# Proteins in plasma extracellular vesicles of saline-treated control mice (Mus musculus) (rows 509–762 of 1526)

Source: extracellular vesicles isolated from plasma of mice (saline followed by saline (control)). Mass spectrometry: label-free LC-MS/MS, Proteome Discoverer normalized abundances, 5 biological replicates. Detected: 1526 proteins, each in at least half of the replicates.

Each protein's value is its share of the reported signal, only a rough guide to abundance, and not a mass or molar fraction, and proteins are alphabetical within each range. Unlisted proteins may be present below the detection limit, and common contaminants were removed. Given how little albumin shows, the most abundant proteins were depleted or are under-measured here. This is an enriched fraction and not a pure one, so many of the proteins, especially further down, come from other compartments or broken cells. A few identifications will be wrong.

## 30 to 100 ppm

| symbol | protein id | protein name | annotated in |
| --- | --- | --- | --- |
| Acadm | P45952 | Medium-chain specific acyl-CoA dehydrogenase, mitochondrial | mitochondrion |
| Acp1 | Q9D358 | Low molecular weight phosphotyrosine protein phosphatase | cytoplasm |
| Add2 | Q9QYB8 | Beta-adducin | cytoplasm and cytoskeleton |
| Adk | P55264 | Adenosine kinase | nucleus and cytoplasm |
| Aida | Q8C4Q6 | Axin interactor, dorsalization-associated protein |  |
| Aldoa | P05064 | Fructose-bisphosphate aldolase A | cytoplasm and myofibril |
| Ampd1 | Q3V1D3 | AMP deaminase 1 |  |
| Ang | P21570 | Angiogenin | secreted and nucleus |
| Ang4 | Q3TMQ6 | Angiogenin-4 | secreted and cytoplasmic vesicle |
| Angptl3 | Q9R182 | Angiopoietin-related protein 3 | secreted and cell projection |
| Anxa1 | P10107 | Annexin A1 | nucleus and cytoplasm |
| Ap2m1 | P84091 | AP-2 complex subunit mu | cell membrane and membrane |
| Apex1 | P28352 | DNA repair nuclease/redox regulator APEX1 | nucleus and nucleolus |
| Apol11b | E9PUZ0 | Apolipoprotein L 11b |  |
| Arcn1 | Q5XJY5 | Coatomer subunit delta | cytoplasm and Golgi |
| Arf5 | P84084 | ADP-ribosylation factor 5 | Golgi and cytoplasm |
| Arf6 | P62331 | ADP-ribosylation factor 6 | cytoplasm and cytosol |
| Arfgap3 | A0A0R4J0T8 | ADP-ribosylation factor GTPase-activating protein 3 |  |
| Arhgef7 | Q9ES28 | Rho guanine nucleotide exchange factor 7 | cell junction and focal adhesion |
| Asxl3 | Q8C4A5 | Putative Polycomb group protein ASXL3 | nucleus |
| Atp5me | Q06185 | ATP synthase F(0) complex subunit e, mitochondrial | mitochondrion |
| Atp5mg | Q9CPQ8 | ATP synthase F(0) complex subunit g, mitochondrial | mitochondrion |
| Aven | A2AGL5 | Cell death regulator Aven |  |
| B2m | P01887 | Beta-2-microglobulin | secreted |
| Bhmt | O35490 | Betaine--homocysteine S-methyltransferase 1 | cytoplasm and cytosol |
| Blvrb | Q923D2 | Flavin reductase (NADPH) | cytoplasm |
| Btf3 | Q64152 | Transcription factor BTF3 | cytoplasm and nucleus |
| Bub3 | A0A140LHA2 | Mitotic checkpoint protein BUB3 |  |
| Bzw2 | Q91VK1 | eIF5-mimic protein 1 | cytoplasm |
| C2 | P21180 | Complement C2 | secreted and cell surface |
| C4bpa | P08607 | C4b-binding protein | secreted |
| C8g | Q8VCG4 | Complement component C8 gamma chain | secreted and target cell membrane |
| Ca2 | P00920 | Carbonic anhydrase 2 | cytoplasm and cell membrane |
| Capns1 | O88456 | Calpain small subunit 1 | cytoplasm and cell membrane |
| Cavin1 | O54724 | Caveolae-associated protein 1 | membrane and caveola |
| Cbr2 | P08074 | Carbonyl reductase [NADPH] 2 | mitochondrion |
| Cbx3 | P23198 | Chromobox protein homolog 3 | nucleus |
| Ccdc6 | D3YZP9 | Coiled-coil domain-containing protein 6 | cytoplasm and cytoskeleton |
| Ccl8 | Q9Z121 | C-C motif chemokine 8 | secreted |
| Cct6a | P80317 | T-complex protein 1 subunit zeta | cytoplasm |
| Cct7 | P80313 | T-complex protein 1 subunit eta | cytoplasm |
| Cd5l | Q9QWK4 | CD5 antigen-like | secreted and cytoplasm |
| Cdk2 | P97377 | Cyclin-dependent kinase 2 | cytoplasm and cytoskeleton |
| Cdk5rap3 | Q99LM2 | CDK5 regulatory subunit-associated protein 3 | endoplasmic reticulum and cytoplasm |
| Cfhr2 | Q4LDF6 | Complement factor H-related 2 |  |
| Cfp | P11680 | Properdin | secreted |
| Chid1 | Q922Q9 | Chitinase domain-containing protein 1 | secreted and lysosome |
| Clint1 | Q5SUH6 | Clathrin interactor 1 |  |
| Col12a1 | Q60847 | Collagen alpha-1(XII) chain | secreted and extracellular space |
| Col16a1 | Q8BLX7 | Collagen alpha-1(XVI) chain | secreted and extracellular space |
| Colec11 | Q3SXB8 | Collectin-11 | secreted |
| Coro1b | Q9WUM3 | Coronin-1B | cytoplasm and cytoskeleton |
| Csrp2 | P97314 | Cysteine and glycine-rich protein 2 | nucleus |
| Cttn | Q60598 | Src substrate cortactin | cytoplasm and cytoskeleton |
| Cyp2c50 | Q91X77 | Cytochrome P450 2C50 | endoplasmic reticulum and microsome membrane |
| Cyp2e1 | Q05421 | Cytochrome P450 2E1 | endoplasmic reticulum and microsome membrane |
| Daam1 | Q8BPM0 | Disheveled-associated activator of morphogenesis 1 | cytoplasm and cytoskeleton |
| Dazap1 | Q9JII5 | DAZ-associated protein 1 | cytoplasm and nucleus |
| Ddx17 | Q501J6 | Probable ATP-dependent RNA helicase DDX17 | nucleus and nucleolus |
| Dhx15 | O35286 | ATP-dependent RNA helicase DHX15 | nucleus and nucleolus |
| Dhx29 | Q6PGC1 | ATP-dependent RNA helicase DHX29 | cytoplasm |
| Dhx9 | E9QNN1 | DEAH box protein 9 |  |
| Dip2b | Q3UH60 | Disco-interacting protein 2 homolog B | cell projection and dendrite |
| Dkk1 | O54908 | Dickkopf-related protein 1 | secreted |
| Dlgap4 | B1AZP2 | Disks large-associated protein 4 | membrane |
| Dnajc2 | P54103 | DnaJ homolog subfamily C member 2 | nucleus and cytoplasm |
| Dnajc8 | Q6NZB0 | DnaJ homolog subfamily C member 8 | nucleus |
| Drg1 | P32233 | Developmentally-regulated GTP-binding protein 1 | nucleus and cytoplasm |
| Dsp | E9Q557 | Desmoplakin | cell junction and desmosome |
| Echs1 | Q8BH95 | Enoyl-CoA hydratase, mitochondrial | mitochondrion |
| Eef1d | Q80T06 | Elongation factor 1-delta |  |
| Eif2b4 | Q61749 | Translation initiation factor eIF2B subunit delta | cytoplasm and cytosol |
| Eif2d | Q61211 | Eukaryotic translation initiation factor 2D | cytoplasm |
| Eif3c | Q8R1B4 | Eukaryotic translation initiation factor 3 subunit C | cytoplasm |
| Eif3e | P60229 | Eukaryotic translation initiation factor 3 subunit E | cytoplasm and nucleus |
| Eif3f | Q9DCH4 | Eukaryotic translation initiation factor 3 subunit F | cytoplasm |
| Eif4h | Q9WUK2 | Eukaryotic translation initiation factor 4H | cytoplasm and perinuclear region |
| Etfa | Q99LC5 | Electron transfer flavoprotein subunit alpha, mitochondrial | mitochondrion |
| Fam50a | Q9WV03 | Protein FAM50A | nucleus |
| Farsa | Q8C0C7 | Phenylalanine--tRNA ligase alpha subunit | cytoplasm |
| Farsb | Q9WUA2 | Phenylalanine--tRNA ligase beta subunit | cytoplasm |
| Fermt2 | Q8CIB5 | Fermitin family homolog 2 | cytoplasm and cell cortex |
| G6pdx | Q00612 | Glucose-6-phosphate 1-dehydrogenase X | cytoplasm and cytosol |
| Gclm | O09172 | Glutamate--cysteine ligase regulatory subunit |  |
| Gcn1 | E9PVA8 | Stalled ribosome sensor GCN1 | cytoplasm |
| Gfra2 | O08842 | GDNF family receptor alpha-2 | cell membrane |
| Gm5478 | A0A2R8VHP3 | Predicted pseudogene 5478 |  |
| Grn | P28798 | Progranulin | secreted and lysosome |
| Gstz1 | A0A1Y7VJZ2 | Maleylacetoacetate isomerase |  |
| Hadha | Q8BMS1 | Trifunctional enzyme subunit alpha, mitochondrial | mitochondrion |
| Hadhb | Q99JY0 | Trifunctional enzyme subunit beta, mitochondrial | mitochondrion and endoplasmic reticulum |
| Hagh | Q99KB8 | Hydroxyacylglutathione hydrolase, mitochondrial | mitochondrion and cytoplasm |
| Hbb-y | P02104 | Hemoglobin subunit epsilon-Y2 |  |
| Hbs1l | Q69ZS7 | HBS1-like protein | cytoplasm |
| Hist1h2bp | Q8CGP2 | Histone H2B type 1-P | nucleus and chromosome |
| Hnrnpa1 | P49312 | Heterogeneous nuclear ribonucleoprotein A1 | nucleus and cytoplasm |
| Hnrnpa2b1 | O88569 | Heterogeneous nuclear ribonucleoproteins A2/B1 | nucleus and nucleoplasm |
| Hnrnpc | Q9Z204 | Heterogeneous nuclear ribonucleoproteins C1/C2 | nucleus |
| Hnrnpr | Q8VHM5 | Heterogeneous nuclear ribonucleoprotein R |  |
| Hsd11b1 | P50172 | 11-beta-hydroxysteroid dehydrogenase 1 | endoplasmic reticulum |
| Hsp90ab1 | P11499 | Heat shock protein HSP 90-beta | cytoplasm and melanosome |
| Hspa8 | P63017 | Heat shock cognate 71 kDa protein | cytoplasm and melanosome |
| Idh2 | P54071 | Isocitrate dehydrogenase [NADP], mitochondrial | mitochondrion |
| Igf2 | P09535 | Insulin-like growth factor 2 | secreted |
| Igfbp6 | P47880 | Insulin-like growth factor-binding protein 6 | secreted |
| Ighg1 | A0A0A6YWR2 | Ig gamma-1 chain C region secreted form |  |
| Ighv1-20 | A0A075B5U6 | Immunoglobulin heavy variable V1-20 |  |
| Ighv9-4 | A0A075B5S9 | Immunoglobulin heavy variable 9-4 |  |
| Igkv1-117 | A0A140T8M0 | Immunoglobulin kappa variable 1-117 |  |
| Igkv1-135 | A0A0B4J1H7 | Immunoglobulin kappa variable 1-135 |  |
| Igkv12-44 | A0A140T8M2 | Immunoglobulin kappa variable 12-44 |  |
| Igkv4-57 | A0A0A6YYE7 | Immunoglobulin kappa variable 4-57 |  |
| Igkv6-15 | A0A140T8M5 | Immunoglobulin kappa variable 6-15 |  |
| Igkv6-32 | A0A140T8N9 | Immunoglobulin kappa variable 6-32 |  |
| Iglc1 | A0A0G2JE99 | Immunoglobulin lambda constant 1 |  |
| Inpp5d | Q9ES52 | Phosphatidylinositol 3,4,5-trisphosphate 5-phosphatase 1 | cytoplasm and cell membrane |
| Ipo9 | Q91YE6 | Importin-9 | cytoplasm and nucleus |
| Isg20 | Q9JL16 | Interferon-stimulated gene 20 kDa protein | nucleus and nucleolus |
| Itih3 | Q61704 | Inter-alpha-trypsin inhibitor heavy chain H3 | secreted |
| Lap3 | Q9CPY7 | Cytosol aminopeptidase | cytoplasm |
| Larp1 | Z4YJT3 | La-related protein 1 |  |
| Lrpap1 | P55302 | Alpha-2-macroglobulin receptor-associated protein | rough endoplasmic reticulum lumen and endoplasmic reticulum |
| Luc7l2 | Q7TNC4 | Putative RNA-binding protein Luc7-like 2 | nucleus and nucleoplasm |
| Map2k6 | P70236 | Dual specificity mitogen-activated protein kinase kinase 6 | nucleus and cytoplasm |
| Map4k5 | Q8BPM2 | Mitogen-activated protein kinase kinase kinase kinase 5 | cytoplasm |
| Mapkapk2 | P49138 | MAP kinase-activated protein kinase 2 | cytoplasm and nucleus |
| Mars1 | Q68FL6 | Methionine--tRNA ligase, cytoplasmic | cytoplasm and cytosol |
| Mbnl1 | G3X9Q0 | Muscleblind-like protein 1 |  |
| Mccc1 | A0A0G2JF64 | Methylcrotonoyl-CoA carboxylase subunit alpha, mitochondrial |  |
| Mical3 | Q8CJ19 | [F-actin]-monooxygenase MICAL3 | cytoplasm and cell cortex |
| Mmp19 | Q9JHI0 | Matrix metalloproteinase-19 | cell membrane and secreted |
| Mob1b | Q8BPB0 | MOB kinase activator 1B | cytoplasm and nucleus |
| Myef2 | Q8C854 | Myelin expression factor 2 | nucleus |
| Myl1 | P05977 | Myosin light chain 1/3, skeletal muscle isoform |  |
| Myl12a | Q6ZWQ9 | Myosin, light chain 12A, regulatory, non-sarcomeric |  |
| Naa50 | Q6PGB6 | N-alpha-acetyltransferase 50 | cytoplasm and nucleus |
| Nans | Q99J77 | N-acetylneuraminate-9-phosphate synthase | cytoplasm |
| Nap1l1 | Q8BSH9 | Nucleosome assembly protein 1-like 1 |  |
| Nap1l4 | Q78ZA7 | Nucleosome assembly protein 1-like 4 | nucleus and cytoplasm |
| Nav3 | Q80TN7 | Neuron navigator 3 | nucleus |
| Ncapd2 | Q8K2Z4 | Condensin complex subunit 1 | nucleus and cytoplasm |
| Ndufa4 | Q62425 | Cytochrome c oxidase subunit NDUFA4 | mitochondrion |
| Ngp | O08692 | Neutrophilic granule protein | secreted and cytoplasmic granule |
| Nme1 | P15532 | Nucleoside diphosphate kinase A | cytoplasm and nucleus |
| Nmral1 | Q8K2T1 | NmrA-like family domain-containing protein 1 | cytoplasm and perinuclear region |
| Nsun2 | Q1HFZ0 | RNA cytosine C(5)-methyltransferase NSUN2 | nucleus and nucleolus |
| Nucks1 | Q80XU3 | Nuclear ubiquitous casein and cyclin-dependent kinase substrate 1 | nucleus and chromosome |
| Nudc | O35685 | Nuclear migration protein nudC | cytoplasm and cytoskeleton |
| Olfml3 | Q8BK62 | Olfactomedin-like protein 3 | secreted |
| Otud6b | Q8K2H2 | Deubiquitinase OTUD6B |  |
| P01676 | P01676 | Ig kappa chain V-VI region XRPC 24 |  |
| P01801 | P01801 | Ig heavy chain V-III region J606 |  |
| P18524 | P18524 | Ig heavy chain V region RF |  |
| Parvb | Q9ES46 | Beta-parvin | cell junction and focal adhesion |
| Pbdc1 | Q9D0B6 | Protein PBDC1 |  |
| Pdlim5 | Q8CI51 | PDZ and LIM domain protein 5 | postsynaptic density and presynapse |
| Phb1 | P67778 | Prohibitin 1 | mitochondrion and nucleus |
| Phgdh | Q61753 | D-3-phosphoglycerate dehydrogenase |  |
| Pin4 | Q9CWW6 | Peptidyl-prolyl cis-trans isomerase NIMA-interacting 4 | nucleus and nucleolus |
| Plin1 | Q8CGN5 | Perilipin-1 | endoplasmic reticulum and lipid droplet |
| Plpbp | Q9Z2Y8 | Pyridoxal phosphate homeostasis protein |  |
| Pnpo | Q91XF0 | Pyridoxine-5'-phosphate oxidase |  |
| Ppa1 | Q9D819 | Inorganic pyrophosphatase | cytoplasm |
| Ppia | P17742 | Peptidyl-prolyl cis-trans isomerase A | cytoplasm and secreted |
| Ppp1ca | P62137 | Serine/threonine-protein phosphatase PP1-alpha catalytic subunit | cytoplasm and nucleus |
| Ppp2r5a | Q6PD03 | Serine/threonine-protein phosphatase 2A 56 kDa regulatory subunit alpha isoform | cytoplasm and nucleus |
| Prkaa1 | Q5EG47 | 5'-AMP-activated protein kinase catalytic subunit alpha-1 | cytoplasm and nucleus |
| Prkca | Q4VA93 | Protein kinase C |  |
| Pros1 | Q08761 | Vitamin K-dependent protein S | secreted |
| Psapl1 | Q8C1C1 | Proactivator polypeptide-like 1 | secreted |
| Psmc5 | P62196 | 26S proteasome regulatory subunit 8 | cytoplasm and nucleus |
| Psmd4 | O35226 | 26S proteasome non-ATPase regulatory subunit 4 |  |
| Psme2 | P97372 | Proteasome activator complex subunit 2 |  |
| Ptpn11 | P35235 | Tyrosine-protein phosphatase non-receptor type 11 | cytoplasm |
| Pura | P42669 | Transcriptional activator protein Pur-alpha | nucleus |
| Pus7 | Q91VU7 | Pseudouridylate synthase 7 homolog | nucleus |
| Rab10 | P61027 | Ras-related protein Rab-10 | cytoplasmic vesicle membrane and Golgi |
| Rab11fip5 | Q8R361 | Rab11 family-interacting protein 5 | cytoplasm and recycling endosome membrane |
| Rab12 | P35283 | Ras-related protein Rab-12 | recycling endosome membrane and lysosome |
| Rab35 | Q6PHN9 | Ras-related protein Rab-35 | cell membrane and membrane |
| Rab5b | P61021 | Ras-related protein Rab-5B | cell membrane and early endosome membrane |
| Rab5c | P35278 | Ras-related protein Rab-5C | cell membrane and early endosome membrane |
| Rab8b | P61028 | Ras-related protein Rab-8B | cell membrane and cytoplasmic vesicle |
| Rac2 | Q05144 | Ras-related C3 botulinum toxin substrate 2 | cytoplasm and membrane |
| Rap1b | Q99JI6 | Ras-related protein Rap-1b | cell membrane and cytoplasm |
| Rasa3 | Q60790 | Ras GTPase-activating protein 3 |  |
| Rcc2 | Q8BK67 | Protein RCC2 | nucleus and nucleolus |
| Rdh7 | O88451 | Retinol dehydrogenase 7 | microsome and endoplasmic reticulum |
| Reep5 | G3X8R0 | Receptor expression-enhancing protein |  |
| Rpl10a | Q5XJF6 | Ribosomal protein |  |
| Rpl13 | P47963 | Large ribosomal subunit protein eL13 | cytoplasm |
| Rpl14 | Q9CR57 | Large ribosomal subunit protein eL14 | cytoplasm |
| Rpl15 | Q9CZM2 | Large ribosomal subunit protein eL15 | cytoplasm |
| Rpl22l1 | Q9D7S7 | Ribosomal protein eL22-like 1 |  |
| Rpl23 | P62830 | Large ribosomal subunit protein uL14 | cytoplasm |
| Rpl23a | P62751 | Large ribosomal subunit protein uL23 | cytoplasm and nucleus |
| Rpl38 | Q9JJI8 | Large ribosomal subunit protein eL38 | cytoplasm |
| Rpl8 | P62918 | Large ribosomal subunit protein uL2 | cytoplasm |
| Rps10 | P63325 | Small ribosomal subunit protein eS10 | cytoplasm and nucleus |
| Rps12 | P63323 | Small ribosomal subunit protein eS12 | nucleus and nucleolus |
| Rps13 | P62301 | Small ribosomal subunit protein uS15 | cytoplasm and nucleus |
| Rps15 | P62843 | Small ribosomal subunit protein uS19 | cytoplasm |
| Rps16 | P14131 | Small ribosomal subunit protein uS9 | cytoplasm and nucleus |
| Rps17 | P63276 | Small ribosomal subunit protein eS17 | cytoplasm and nucleus |
| Rps20 | P60867 | Small ribosomal subunit protein uS10 | cytoplasm |
| Rtcb | Q99LF4 | RNA-splicing ligase RtcB homolog | nucleus and cytoplasm |
| Saa1 | P05366 | Serum amyloid A-1 protein | secreted |
| Saa2 | P05367 | Serum amyloid A-2 protein | secreted |
| Septin9 | A2A6U3 | Septin-9 |  |
| Sf1 | Q64213 | Splicing factor 1 | nucleus |
| Sh3glb1 | Q9JK48 | Endophilin-B1 | cytoplasm and Golgi |
| Sipa1 | P46062 | Signal-induced proliferation-associated protein 1 | nucleus and cytoplasm |
| Slc16a1 | P53986 | Monocarboxylate transporter 1 | cell membrane and basolateral cell membrane |
| Smad2 | Q62432 | Mothers against decapentaplegic homolog 2 | cytoplasm and nucleus |
| Snd1 | Q78PY7 | Staphylococcal nuclease domain-containing protein 1 | cytoplasm and nucleus |
| Snrpa | Q62189 | U1 small nuclear ribonucleoprotein A | nucleus |
| Spp2 | Q8K1I3 | Secreted phosphoprotein 24 | secreted |
| Sptbn1 | Q62261 | Spectrin beta chain, non-erythrocytic 1 | cytoplasm and cytoskeleton |
| Srp54 | P14576 | Signal recognition particle subunit SRP54 | nucleus and cytoplasm |
| Srp72 | F8VQC1 | Signal recognition particle subunit SRP72 |  |
| Srp9 | P49962 | Signal recognition particle 9 kDa protein | cytoplasm |
| Srrt | Q99MR6 | Serrate RNA effector molecule homolog | nucleus and nucleoplasm |
| Srsf1 | Q6PDM2 | Serine/arginine-rich splicing factor 1 | cytoplasm and nucleus |
| Srsf2 | Q62093 | Serine/arginine-rich splicing factor 2 | nucleus and nucleoplasm |
| Srsf3 | P84104 | Serine/arginine-rich splicing factor 3 | nucleus and cytoplasm |
| St6gal1 | Q64685 | Beta-galactoside alpha-2,6-sialyltransferase 1 | Golgi and secreted |
| Stk10 | O55098 | Serine/threonine-protein kinase 10 | cell membrane |
| Stom | P54116 | Stomatin | cell membrane and cytoplasm |
| Suclg1 | Q9WUM5 | Succinate--CoA ligase [ADP/GDP-forming] subunit alpha, mitochondrial | mitochondrion |
| Sult2a1 | P52843 | Sulfotransferase 2A1 | cytoplasm |
| Taf15 | Q8BQ46 | TAF15 RNA polymerase II, TATA box binding protein (TBP)-associated factor |  |
| Tceal5 | Q8CCT4 | Transcription elongation factor A protein-like 5 | nucleus |
| Tnxb | A0A5F8MPH8 | Tenascin XB |  |
| Tpm3-rs7 | D3Z2H9 | Tropomyosin 3, related sequence 7 |  |
| Trim25 | Q61510 | E3 ubiquitin/ISG15 ligase TRIM25 | cytoplasm and stress granule |
| Tuba1a | P68369 | Tubulin alpha-1A chain | cytoplasm and cytoskeleton |
| Tubb4b | P68372 | Tubulin beta-4B chain | cytoplasm and cytoskeleton |
| U2af2 | P26369 | Splicing factor U2AF 65 kDa subunit | nucleus |
| Ube3c | Q80U95 | Ubiquitin-protein ligase E3C |  |
| Ubfd1 | Q78JW9 | Ubiquitin domain-containing protein UBFD1 |  |
| Ubp1 | Q811S7 | Upstream-binding protein 1 | nucleus |
| Ufl1 | Q8CCJ3 | E3 UFM1-protein ligase 1 | endoplasmic reticulum and cytoplasm |
| Ugt1a1 | Q63886 | UDP-glucuronosyltransferase 1A1 | endoplasmic reticulum |
| Vac14 | Q80WQ2 | Protein VAC14 homolog | endosome membrane and microsome membrane |
| Vcl | Q64727 | Vinculin | cell membrane and cell junction |
| Vcpip1 | Q8CDG3 | Deubiquitinating protein VCPIP1 | nucleus and cytoplasm |
| Vegfc | P97953 | Vascular endothelial growth factor C | secreted |
| Vps13c | Q8BX70 | Intermembrane lipid transfer protein VPS13C | mitochondrion and lipid droplet |
| Vps4a | Q8VEJ9 | Vacuolar protein sorting-associated protein 4A | late endosome membrane and midbody |
| Vwa5a | Q99KC8 | von Willebrand factor A domain-containing protein 5A |  |
| Wdr44 | Q6NVE8 | WD repeat-containing protein 44 | cytoplasm and cytosol |
| Ybx1 | P62960 | Y-box-binding protein 1 | cytoplasm and nucleus |
| Zc3h15 | Q3TIV5 | Zinc finger CCCH domain-containing protein 15 | cytoplasm and nucleus |
| Zc3hav1 | D3Z5I1 | Zinc finger CCCH-type antiviral protein 1 |  |